== Acidic small molecules in human cerebrospinal fluid from healthy adult volunteers (negative-ion reversed-phase LC-MS) ==

Cerebrospinal fluid came from healthy adult volunteers who served as controls in a study of post-infectious myalgic encephalomyelitis/chronic fatigue syndrome. Metabolites were extracted with methanol and run by reversed-phase chromatography with negative electrospray under basic conditions. This setup favours organic acids, sulfated compounds and acetylated amino acids.

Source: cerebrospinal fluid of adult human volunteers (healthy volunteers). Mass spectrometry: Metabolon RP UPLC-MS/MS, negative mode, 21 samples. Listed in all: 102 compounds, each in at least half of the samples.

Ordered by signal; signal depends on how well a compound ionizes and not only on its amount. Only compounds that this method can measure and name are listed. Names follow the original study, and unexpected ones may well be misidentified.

1. Citric acid
2. 1,5-Anhydroglucitol
3. Sulfate (tentative)
4. Oxalic acid
5. Pyroglutamic acid
6. Uric acid
7. Aconitic acid
8. 2-O-Methylascorbic acid
9. Creatine
10. Xanthine
11. 3-Hydroxyisovaleric acid
12. 4-Methyl-2-oxopentanoic acid
13. N-Acetylalanine
14. Tryptophan
15. 3-Methyl-2-oxopentanoic acid
16. N1-Methyl-2-pyridone-5-carboxamide
17. Tartronic acid
18. Glycerol
19. N6-Succinyladenosine
20. N-Acetylhistidine
21. 3-(4-Hydroxyphenyl)lactic acid
22. 2,3-Dihydroxy-5-methylthio-4-pentenoic acid (tentative)
23. 5,6-Dihydrouridine
24. N-Acetyltaurine
25. 2-Methylcitric acid
26. N-Acetyl-beta-alanine
27. p-Cresol sulfate
28. 3-Hydroxy-2-ethylpropionic acid
29. Butyric acid or Isobutyric acid [seen in 20 of 21]
30. Phenol sulfate
31. Theophylline [seen in 17 of 21]
32. 3-Methylhistidine [seen in 18 of 21]
33. Isovaleric acid [seen in 20 of 21]
34. 3-Hydroxyhexanoic acid
35. 5-Methyluridine
36. N-Formylmethionine
37. N-Acetylvaline
38. Cytidine
39. 7alpha-Hydroxy-3-oxo-4-cholestenoic acid
40. N-Acetylmethionine
41. 2-Hydroxy-3-methylvaleric acid
42. Catechol sulfate
43. Phenylacetylglutamine
44. 2-Hydroxyisocaproic acid
45. 3-Methylxanthine [seen in 16 of 21]
46. O-Sulfotyrosine
47. Benzoic acid
48. Tartaric acid
49. Ethyl beta-glucopyranoside
50. Paraxanthine [seen in 17 of 21]
51. 6-Oxopiperidine-2-carboxylic acid
52. N-delta-Acetylornithine
53. Hippuric acid
54. Homovanillic acid
55. 2-Oxoadipic acid [seen in 20 of 21]
56. 3-Hydroxydecanoic acid
57. 3-(3-Amino-3-carboxypropyl)uridine (tentative)
58. Dihydrouracil [seen in 20 of 21]
59. Uracil
60. 3-Hydroxyoctanoic acid
61. 3-Hydroxyindolin-2-one
62. Phenyllactic acid
63. N-Acetylisoleucine
64. beta-Citrylglutamic acid
65. 5-Hydroxyindoleacetic acid
66. S-Methylcysteine [seen in 20 of 21]
67. Acisoga
68. 2-Aminophenol sulfate [seen in 16 of 21]
69. Deoxycholic acid [seen in 19 of 21]
70. CMPF [seen in 14 of 21]
71. N2-Methylguanosine
72. cis-3,4-Methyleneheptanoic acid [seen in 14 of 21]
73. LPC 18:0
74. 3-Hydroxypyridine sulfate [seen in 12 of 21]
75. 4-Hydroxyphenylpyruvic acid [seen in 19 of 21]
76. Indoxyl sulfate [seen in 18 of 21]
77. 2'-Deoxyuridine
78. CMPF (tentative) [seen in 18 of 21]
79. FA 14:2 (tentative) [seen in 14 of 21]
80. cAMP
81. Dopamine 3-O-sulfate [seen in 18 of 21]
82. Guaiacol sulfate [seen in 18 of 21]
83. Cortisol
84. gamma-Glutamylleucine
85. 3-Methoxytyramine sulfate
86. N4-Acetylcytidine [seen in 20 of 21]
87. Androstenediol disulfate [seen in 15 of 21]
88. S-Sulfocysteine [seen in 12 of 21]
89. N6-Acetyllysine [seen in 19 of 21]
90. 2-Aminooctanoic acid [seen in 19 of 21]
91. N-Acetylphenylalanine [seen in 20 of 21]
92. 1-Methylxanthine [seen in 11 of 21]
93. 3-Phenylpropanoic acid [seen in 11 of 21]
94. gamma-Glutamylphenylalanine [seen in 20 of 21]
95. Chenodeoxycholic acid [seen in 13 of 21]
96. Phenylacetic acid [seen in 19 of 21]
97. 4-Methylcatechol sulfate [seen in 17 of 21]
98. Xanthosine [seen in 17 of 21]
99. Cortisone [seen in 18 of 21]
100. Indolelactic acid [seen in 15 of 21]
101. 5-Methyltetrahydrofolic acid [seen in 19 of 21]
102. N-Acetylleucine [seen in 11 of 21]

Citric acid is the strongest signal; citrate is relatively abundant in cerebrospinal fluid. Paraxanthine, theophylline and 3-methylxanthine are caffeine breakdown products. p-Cresol sulfate, phenylacetylglutamine and hippuric acid arise from gut microbial metabolism.